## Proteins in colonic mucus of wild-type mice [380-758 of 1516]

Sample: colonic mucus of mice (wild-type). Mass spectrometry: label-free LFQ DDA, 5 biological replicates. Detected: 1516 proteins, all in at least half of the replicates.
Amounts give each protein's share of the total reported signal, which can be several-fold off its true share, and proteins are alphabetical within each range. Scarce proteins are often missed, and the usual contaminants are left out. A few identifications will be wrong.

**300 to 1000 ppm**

| symbol | protein |
| --- | --- |
| Acot7 | Cytosolic acyl coenzyme A thioester hydrolase |
| Akr1b8 | Aldose reductase-related protein 2 |
| Anxa11 | Annexin A11 |
| Atp12a | Potassium-transporting ATPase alpha chain 2 |
| Atp5me | ATP synthase F(0) complex subunit e, mitochondrial |
| Capg | Macrophage-capping protein |
| Cbr3 | Carbonyl reductase [NADPH] 3 |
| Cct4 | T-complex protein 1 subunit delta |
| Ces1c | Carboxylesterase 1C |
| Clic1 | Chloride intracellular channel protein 1 |
| Cndp2 | Cytosolic non-specific dipeptidase |
| Copb1 | Coatomer subunit beta |
| Copb2 | Coatomer subunit beta' |
| Echs1 | Enoyl-CoA hydratase, mitochondrial |
| Eea1 | Early endosome antigen 1 |
| Eef1b | Elongation factor 1-beta |
| Eif3a | Eukaryotic translation initiation factor 3 subunit A |
| Eno3 | Beta-enolase |
| Glod4 | Glyoxalase domain-containing protein 4 |
| H1-1 | Histone H1.1 |
| Hk2 | Hexokinase-2 |
| Hmgn5 | High mobility group nucleosome-binding domain-containing protein 5 |
| Ide | Insulin-degrading enzyme |
| Khsrp | Far upstream element-binding protein 2 |
| Phb1 | Prohibitin 1 |
| Prkcsh | Glucosidase 2 subunit beta |
| Psma3 | Proteasome subunit alpha type-3 |
| Rnh1 | Ribonuclease inhibitor |
| Rpl10/Rpl10l | Large ribosomal subunit protein uL16 |
| Rpl18a | Large ribosomal subunit protein eL20 |
| Rpl23 | Large ribosomal subunit protein uL14 |
| Rpl27a | Large ribosomal subunit protein uL15 |
| Rpl36 | Large ribosomal subunit protein eL36 |
| Rps15a | Small ribosomal subunit protein uS8 |
| Rps28 | Small ribosomal subunit protein eS28 |
| Sdha | Succinate dehydrogenase [ubiquinone] flavoprotein subunit, mitochondrial |
| Serpina1a/Serpina1c | Alpha-1-antitrypsin 1-1 |
| Set | Protein SET |
| Snd1 | Staphylococcal nuclease domain-containing protein 1 |
| Spr | Sepiapterin reductase |
| Txndc5 | Thioredoxin domain-containing protein 5 |
| Vdac3 | Non-selective voltage-gated ion channel VDAC3 |
| Vim | Vimentin |

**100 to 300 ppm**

| gene | description |
| --- | --- |
| 2200002D01Rik | RIKEN cDNA 2200002D01 gene |
| Abhd14b | Putative protein-lysine deacylase ABHD14B |
| Acaa1a | 3-ketoacyl-CoA thiolase A, peroxisomal |
| Acaa2 | 3-ketoacyl-CoA thiolase, mitochondrial |
| Acadm | Medium-chain specific acyl-CoA dehydrogenase, mitochondrial |
| Acat2 | Acetyl-CoA acetyltransferase, cytosolic |
| Aco1 | Cytoplasmic aconitate hydratase |
| Acsf2 | Medium-chain acyl-CoA ligase ACSF2, mitochondrial |
| Actr2 | Actin-related protein 2 |
| Actr3 | Actin-related protein 3 |
| Adh5 | Alcohol dehydrogenase class-3 |
| Adk | Adenosine kinase |
| Ahcyl2 | Putative adenosylhomocysteinase 3 |
| Ahsg | Alpha-2-HS-glycoprotein |
| Aifm1 | Apoptosis-inducing factor 1, mitochondrial |
| Ak3 | GTP:AMP phosphotransferase AK3, mitochondrial |
| Akr1c14 | 3-alpha-hydroxysteroid dehydrogenase type 1 |
| Akr1c19 | Aldo-keto reductase family 1, member C19 |
| Aldh1a1 | Aldehyde dehydrogenase 1A1 |
| Aldh9a1 | 4-trimethylaminobutyraldehyde dehydrogenase |
| Alyref/Alyref2 | THO complex subunit 4 |
| Anxa5 | Annexin A5 |
| Anxa7 | Annexin A7 |
| Ap1b1 | AP-1 complex subunit beta-1 |
| Apeh | Acylamino-acid-releasing enzyme |
| Apoa1 | Apolipoprotein A-I |
| Apoa4 | Apolipoprotein A-IV |
| Arfip1 | Arfaptin-1 |
| Arhgap1 | Rho GTPase-activating protein 1 |
| Arpc3 | Actin-related protein 2/3 complex subunit 3 |
| Arpc4 | Actin-related protein 2/3 complex subunit 4 |
| Arpc5 | Actin-related protein 2/3 complex subunit 5 |
| Atox1 | Copper transport protein ATOX1 |
| Atp1a4 | Sodium/potassium-transporting ATPase subunit alpha-4 |
| Atp2a2 | Sarcoplasmic/endoplasmic reticulum calcium ATPase 2 |
| Atp2a3 | Sarcoplasmic/endoplasmic reticulum calcium ATPase 3 |
| Atp5f1d | ATP synthase F(1) complex subunit delta, mitochondrial |
| Atp5if1 | ATPase inhibitor, mitochondrial |
| Atp5mf | ATP synthase F(0) complex subunit f, mitochondrial |
| Atp5pf | ATP synthase peripheral stalk subunit F6, mitochondrial |
| Atp6v1a | V-type proton ATPase catalytic subunit A |
| Baiap2l1 | BAR/IMD domain-containing adapter protein 2-like 1 |
| Bcap31 | B-cell receptor-associated protein 31 |
| Blmh | Bleomycin hydrolase |
| Blvrb | Flavin reductase (NADPH) |
| Bpnt1 | 3'(2'),5'-bisphosphate nucleotidase 1 |
| C3 | Complement C3 |
| Cacybp | Calcyclin-binding protein |
| Calu | Calumenin |
| Camk2d | Calcium/calmodulin-dependent protein kinase type II subunit delta |
| Caprin1 | Caprin-1 |
| Capza2 | F-actin-capping protein subunit alpha-2 |
| Casp1 | Caspase-1 |
| Casp7 | Caspase-7 |
| Casp8 | Caspase-8 |
| Cdc37 | Hsp90 co-chaperone Cdc37 |
| Cdv3 | Protein CDV3 |
| Ceacam1 | Cell adhesion molecule CEACAM1 |
| Ces2c | Acylcarnitine hydrolase |
| Chchd3 | MICOS complex subunit Mic19 |
| Chdh | Choline dehydrogenase, mitochondrial |
| Chordc1 | Cysteine and histidine-rich domain-containing protein 1 |
| Ckap4 | Cytoskeleton-associated protein 4 |
| Ckb | Creatine kinase B-type |
| Clca3b | Chloride channel accessory 3B |
| Clint1 | Clathrin interactor 1 |
| Cmas | N-acylneuraminate cytidylyltransferase |
| Cnpy2 | Protein canopy homolog 2 |
| Cope | Coatomer subunit epsilon |
| Copg1 | Coatomer subunit gamma-1 |
| Coro1a | Coronin-1A |
| Cotl1 | Coactosin-like protein |
| Cox7a2 | Cytochrome c oxidase subunit 7A2, mitochondrial |
| Crip1 | Cysteine-rich protein 1 |
| Cstb | Cystatin-B |
| Cth | Cystathionine gamma-lyase |
| Ctnnb1 | Catenin beta-1 |
| Cyb5a | Cytochrome b5 |
| Cyb5b | Cytochrome b5 type B |
| Cyc1 | Cytochrome c1, heme protein, mitochondrial |
| Dars1 | Aspartate--tRNA ligase, cytoplasmic |
| Dbnl | Drebrin-like protein |
| Dctn1 | Dynactin subunit 1 |
| Dctn2 | Dynactin subunit 2 |
| Dcxr | L-xylulose reductase |
| Ddt | D-dopachrome decarboxylase |
| Ddx1 | ATP-dependent RNA helicase DDX1 |
| Ddx39b | Spliceosome RNA helicase Ddx39b |
| Ddx3x/D1Pas1 | ATP-dependent RNA helicase DDX3X |
| Decr1 | 2,4-dienoyl-CoA reductase [(3E)-enoyl-CoA-producing], mitochondrial |
| Diaph1 | Protein diaphanous homolog 1 |
| Dlat | Dihydrolipoyllysine-residue acetyltransferase component of pyruvate dehydrogenase complex, mitochondrial |
| Dlst | Dihydrolipoyllysine-residue succinyltransferase component of 2-oxoglutarate dehydrogenase complex, mitochondrial |
| Dmbt1 | Scavenger receptor cysteine-rich domain-containing protein DMBT1 |
| Dnajb11 | DnaJ homolog subfamily B member 11 |
| Dnm2 | Dynamin-2 |
| Dpp3 | Dipeptidyl peptidase 3 |
| Duox2 | NAD(P)H oxidase (H2O2-forming) |
| Dync1i2 | Cytoplasmic dynein 1 intermediate chain 2 |
| Eif2s1 | Eukaryotic translation initiation factor 2 subunit 1 |
| Eif2s2 | Eukaryotic translation initiation factor 2 subunit 2 |
| Eif2s3x/Eif2s3y | Eukaryotic translation initiation factor 2 subunit 3, X-linked |
| Eif3b | Eukaryotic translation initiation factor 3 subunit B |
| Eif3c | Eukaryotic translation initiation factor 3 subunit C |
| Eif3d | Eukaryotic translation initiation factor 3 subunit D |
| Eif3i | Eukaryotic translation initiation factor 3 subunit I |
| Eif4b | Eukaryotic translation initiation factor 4B |
| Eif4g1 | Eukaryotic translation initiation factor 4 gamma 1 |
| Eif4h | Eukaryotic translation initiation factor 4H |
| Eif6 | Eukaryotic translation initiation factor 6 |
| Elob | Elongin-B |
| Eloc | Elongin-C |
| Epcam | Epithelial cell adhesion molecule |
| Eps8 | Epidermal growth factor receptor kinase substrate 8 |
| Eps8l3 | Epidermal growth factor receptor kinase substrate 8-like protein 3 |
| Erh | Enhancer of rudimentary homolog |
| Erlin2 | Erlin-2 |
| Erp44 | Endoplasmic reticulum resident protein 44 |
| FAM120A | Constitutive coactivator of PPAR-gamma-like protein 1 |
| Fam3d | Protein FAM3D |
| Fbp2 | Fructose-1,6-bisphosphatase isozyme 2 |
| Fdps | Farnesyl pyrophosphate synthase |
| Fkbp1a | Peptidyl-prolyl cis-trans isomerase FKBP1A |
| Fkbp3 | Peptidyl-prolyl cis-trans isomerase FKBP3 |
| Flna | Filamin-A |
| G6pdx | Glucose-6-phosphate 1-dehydrogenase X |
| Gale | UDP-glucose 4-epimerase |
| Ganab | Neutral alpha-glucosidase AB |
| Gars1 | Glycine--tRNA ligase |
| Gc | Vitamin D-binding protein |
| Gfus | GDP-L-fucose synthase |
| Gnb1 | Guanine nucleotide-binding protein G(I)/G(S)/G(T) subunit beta-1 |
| Golgb1 | Golgin B1 |
| Gpa33 | Cell surface A33 antigen |
| Gpd2 | Glycerol-3-phosphate dehydrogenase, mitochondrial |
| Gpx2 | Glutathione peroxidase 2 |
| Gsdmc2/Gsdmc3 | Gasdermin-C2 |
| Gsta1/Gsta2 | Glutathione S-transferase A1 |
| Gstm2 | Glutathione S-transferase Mu 2 |
| Guk1 | Guanylate kinase |
| H2-K1 | H-2 class I histocompatibility antigen, K-B alpha chain |
| Hadhb | Trifunctional enzyme subunit beta, mitochondrial |
| Hagh | Hydroxyacylglutathione hydrolase, mitochondrial |
| Hars1 | Histidine--tRNA ligase, cytoplasmic |
| Hdgf | Hepatoma-derived growth factor |
| Hk1 | Hexokinase-1 |
| Hmgcs2 | Hydroxymethylglutaryl-CoA synthase, mitochondrial |
| Hnrnpab | Heterogeneous nuclear ribonucleoprotein A/B |
| Hnrnpd | Heterogeneous nuclear ribonucleoprotein D0 |
| Hnrnpf | Heterogeneous nuclear ribonucleoprotein F |
| Hnrnpl | Heterogeneous nuclear ribonucleoprotein L |
| Hnrnpul2 | Heterogeneous nuclear ribonucleoprotein U-like protein 2 |
| Hprt1 | Hypoxanthine-guanine phosphoribosyltransferase |
| Hpx | Hemopexin |
| Hsd17b12 | Very-long-chain 3-oxoacyl-CoA reductase |
| Hspa1a/Hspa1b | Heat shock 70 kDa protein 1A |
| Hsph1 | Heat shock protein 105 kDa |
| Idh2 | Isocitrate dehydrogenase [NADP], mitochondrial |
| Idh3b | Isocitrate dehydrogenase |
| Ighg2b | Immunoglobulin heavy constant gamma 2B |
| Igkv1-110 | Ig kappa chain V-II region 26-10 |
| Impa1 | Inositol monophosphatase 1 |
| Jup | Junction plakoglobin |
| Kif13b | Kinesin-like protein |
| Klc4 | Kinesin light chain 4 |
| Kng1 | Kininogen-1 |
| Kpnb1 | Importin subunit beta-1 |
| Lcp1 | Plastin-2 |
| Letm1 | Mitochondrial proton/calcium exchanger protein |
| Lmnb2 | Lamin-B2 |
| Lrrc59 | Leucine-rich repeat-containing protein 59 |
| Lrrfip1 | Leucine-rich repeat flightless-interacting protein 1 |
| Manf | Mesencephalic astrocyte-derived neurotrophic factor |
| Map2k1 | Dual specificity mitogen-activated protein kinase kinase 1 |
| Mapk3 | Mitogen-activated protein kinase 3 |
| Mapre1 | Microtubule-associated protein RP/EB family member 1 |
| Marcks | Myristoylated alanine-rich C-kinase substrate |
| Mat2a | S-adenosylmethionine synthase isoform type-2 |
| Mif | Macrophage migration inhibitory factor |
| Mrpl12 | Large ribosomal subunit protein bL12m |
| Msn | Moesin |
| Mtpn | Myotrophin |
| Muc17 | Mucin 17, cell surface associated |
| Mydgf | Myeloid-derived growth factor |
| Myo15b | Myosin XVB |
| Myo18a | Unconventional myosin-XVIIIa |
| Myo1a | Unconventional myosin-Ia |
| Myo1d | Unconventional myosin-Id |
| Naca | Nascent polypeptide-associated complex subunit alpha |
| Nampt | Nicotinamide phosphoribosyltransferase |
| Ndufa8 | NADH dehydrogenase [ubiquinone] 1 alpha subcomplex subunit 8 |
| Nme1 | Nucleoside diphosphate kinase A |
| Nono | Non-POU domain-containing octamer-binding protein |
| Npepps | Puromycin-sensitive aminopeptidase |
| Nqo1 | NAD(P)H dehydrogenase [quinone] 1 |
| Nsf | Vesicle-fusing ATPase |
| Nsfl1c | NSFL1 cofactor p47 |
| Nt5c | 5'(3')-deoxyribonucleotidase, cytosolic type |
| Nudc | Nuclear migration protein nudC |
| Numa1 | Nuclear mitotic apparatus protein 1 |
| Ogdh | 2-oxoglutarate dehydrogenase complex component E1 |
| Ola1 | Obg-like ATPase 1 |
| Pacsin2 | Protein kinase C and casein kinase substrate in neurons protein 2 |
| Pafah1b3 | Platelet-activating factor acetylhydrolase IB subunit alpha1 |
| Pak2 | Serine/threonine-protein kinase PAK 2 |
| Pc | Pyruvate carboxylase, mitochondrial |
| Pdcd5 | Programmed cell death protein 5 |
| Pdha1 | Pyruvate dehydrogenase E1 component subunit alpha, somatic form, mitochondrial |
| Pdhb | Pyruvate dehydrogenase E1 component subunit beta, mitochondrial |
| Pdia5 | Protein disulfide-isomerase A5 |
| Pfkl | ATP-dependent 6-phosphofructokinase, liver type |
| Pgls | 6-phosphogluconolactonase |
| Pgm1 | Phosphoglucomutase-1 |
| Pgp | Glycerol-3-phosphate phosphatase |
| Phgdh | D-3-phosphoglycerate dehydrogenase |
| Pklr | Pyruvate kinase PKLR |
| Pla2g4c | Cytosolic phospholipase A2 gamma |
| Plcb3 | 1-phosphatidylinositol 4,5-bisphosphate phosphodiesterase beta-3 |
| Plin3 | Perilipin-3 |
| Pnp | Purine nucleoside phosphorylase |
| Ppa2 | Inorganic pyrophosphatase 2, mitochondrial |
| Ppid | Peptidyl-prolyl cis-trans isomerase D |
| Ppp1r1b | Protein phosphatase 1 regulatory subunit 1B |
| Ppp2r1a | Serine/threonine-protein phosphatase 2A 65 kDa regulatory subunit A alpha isoform |
| Psap | Prosaposin |
| Psma4 | Proteasome subunit alpha type-4 |
| Psmb1 | Proteasome subunit beta type-1 |
| Psmb10 | Proteasome subunit beta type-10 |
| Psmb6 | Proteasome subunit beta type-6 |
| Psmb8 | Proteasome subunit beta type-8 |
| Psmc1 | 26S proteasome regulatory subunit 4 |
| Psmc2 | 26S proteasome regulatory subunit 7 |
| Psmc3 | 26S proteasome regulatory subunit 6A |
| Psmc4 | 26S proteasome regulatory subunit 6B |
| Psmc6 | 26S proteasome regulatory subunit 10B |
| Psmd11 | 26S proteasome non-ATPase regulatory subunit 11 |
| Psmd2 | 26S proteasome non-ATPase regulatory subunit 2 |
| Psmd3 | 26S proteasome non-ATPase regulatory subunit 3 |
| Psmd4 | 26S proteasome non-ATPase regulatory subunit 4 |
| Psmd6 | 26S proteasome non-ATPase regulatory subunit 6 |
| Psme2 | Proteasome activator complex subunit 2 |
| Ptges3 | Prostaglandin E synthase 3 |
| Ptms | Parathymosin |
| Pycr3 | Pyrroline-5-carboxylate reductase 3 |
| Q91V76 | Ester hydrolase C11orf54 homolog |
| Qdpr | Dihydropteridine reductase |
| Rab11b/Rab11a | Ras-related protein Rab-11B |
| Rab14 | Ras-related protein Rab-14 |
| Rab2a | Ras-related protein Rab-2A |
| Rab6a | Ras-related protein Rab-6A |
| Rab7a | Ras-related protein Rab-7a |
| Rad23b | UV excision repair protein RAD23 homolog B |
| Raly | RNA-binding protein Raly |
| Ranbp1 | Ran-specific GTPase-activating protein |
| Rap1b | Ras-related protein Rap-1b |
| Rars1 | Arginine--tRNA ligase, cytoplasmic |
| Rbbp7 | Histone-binding protein RBBP7 |
| Rbmx | RNA-binding motif protein, X chromosome |
| Rhoa | Transforming protein RhoA |
| Rpl21 | Large ribosomal subunit protein eL21 |
| Rpl27 | Large ribosomal subunit protein eL27 |
| Rpl30 | Large ribosomal subunit protein eL30 |
| Rpl34 | Large ribosomal subunit protein eL34 |
| Rpl38 | Large ribosomal subunit protein eL38 |
| Rpl9 | Large ribosomal subunit protein uL6 |
| Rplp0 | Large ribosomal subunit protein uL10 |
| Rpn2 | Dolichyl-diphosphooligosaccharide--protein glycosyltransferase subunit 2 |
| Rps10 | Small ribosomal subunit protein eS10 |
| Rps12 | Small ribosomal subunit protein eS12 |
| Rps13 | Small ribosomal subunit protein uS15 |
| Rps15 | Small ribosomal subunit protein uS19 |
| Rps17 | Small ribosomal subunit protein eS17 |
| Rps2 | Small ribosomal subunit protein uS5 |
| Rps21 | Small ribosomal subunit protein eS21 |
| Rps23 | Small ribosomal subunit protein uS12 |
| Rps24 | Small ribosomal subunit protein eS24 |
| Rps5 | Small ribosomal subunit protein uS7 |
| Rps6ka1 | Ribosomal protein S6 kinase alpha-1 |
| Rtcb | RNA-splicing ligase RtcB homolog |
| S100a10 | Protein S100-A10 |
| S100a9 | Protein S100-A9 |
| Saa1 | Serum amyloid A-1 protein |
| Samhd1 | Deoxynucleoside triphosphate triphosphohydrolase SAMHD1 |
| Sars1 | Serine--tRNA ligase, cytoplasmic |
| Scp2 | Sterol carrier protein 2 |
| Sdhb | Succinate dehydrogenase [ubiquinone] iron-sulfur subunit, mitochondrial |
| Sec31a | Protein transport protein Sec31A |
| Septin7 | Septin-7 |
| Sh3bgrl | Adapter Sh3bgrl |
| Shmt1 | Serine hydroxymethyltransferase, cytosolic |
| Shtn1 | Shootin-1 |
| Skp1 | S-phase kinase-associated protein 1 |
| Slc16a1 | Monocarboxylate transporter 1 |
| Snx1 | Sorting nexin-1 |
| Snx2 | Sorting nexin-2 |
| Snx5 | Sorting nexin-5 |
| Sod2 | Superoxide dismutase [Mn], mitochondrial |
| Sord | Sorbitol dehydrogenase |
| Srp68 | Signal recognition particle subunit SRP68 |
| Srsf2 | Serine/arginine-rich splicing factor 2 |
| St13 | Hsc70-interacting protein |
| Stard10 | START domain-containing protein 10 |
| Stmn1 | Stathmin |
| Sult1d1 | Sulfotransferase 1 family member D1 |
| Sval1 | Prolactin-induced protein |
| Syncrip | Heterogeneous nuclear ribonucleoprotein Q |
| Tardbp | TAR DNA-binding protein 43 |
| Tars1 | Threonine--tRNA ligase 1, cytoplasmic |
| Tcea1 | Transcription elongation factor A protein 1 |
| Tfrc | Transferrin receptor protein 1 |
| Tgoln1/Tgoln2 | Trans-Golgi network integral membrane protein 1 |
| Timm13 | Mitochondrial import inner membrane translocase subunit Tim13 |
| Tjp2 | Tight junction protein 2 |
| Tm9sf2 | Transmembrane 9 superfamily member 2 |
| Tmed10 | Transmembrane emp24 domain-containing protein 10 |
| Tmod3 | Tropomodulin-3 |
| Tmpo | Lamina-associated polypeptide 2, isoforms beta/delta/epsilon/gamma |
| Tppp3 | Tubulin polymerization-promoting protein family member 3 |
| Tpr | Nucleoprotein TPR |
| Trim28 | Transcription intermediary factor 1-beta |
| Trim31 | E3 ubiquitin-protein ligase TRIM31 |
| Tst | Thiosulfate sulfurtransferase |
| Txnl1 | Thioredoxin-like protein 1 |
| Ube2l3 | Ubiquitin-conjugating enzyme E2 L3 |
| Ube2n | Ubiquitin-conjugating enzyme E2 N |
| Ube2v1 | Ubiquitin-conjugating enzyme E2 variant 1 |
| Ubqln1 | Ubiquilin-1 |
| Uchl3/Uchl4 | Ubiquitin carboxyl-terminal hydrolase isozyme L3 |
| Uggt1 | UDP-glucose:glycoprotein glucosyltransferase 1 |
| Ugt1a7 | UDP-glucuronosyltransferase 1A7 |
| Uqcrfs1 | Cytochrome b-c1 complex subunit Rieske, mitochondrial |
| Uso1 | General vesicular transport factor p115 |
| Usp5 | Ubiquitin carboxyl-terminal hydrolase 5 |
| Vapa | Vesicle-associated membrane protein-associated protein A |
| Vars1 | Valine--tRNA ligase |
| Vwa5a | von Willebrand factor A domain-containing protein 5A |